Triticum aestivum LOC123191042, Pyruvate kinase

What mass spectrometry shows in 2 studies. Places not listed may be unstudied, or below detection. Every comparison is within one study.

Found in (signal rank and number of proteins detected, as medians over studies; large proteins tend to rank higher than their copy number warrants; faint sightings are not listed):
- leaf: #200 of 4100 (1 study)
- root: #3400 of 6100 (1 study)

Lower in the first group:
- drought (20% PEG-6000, 8 days) vs control [leaves of hydroponically grown wheat seedlings (cultivar Leningradskaya 6)]: 1.4x (n=3)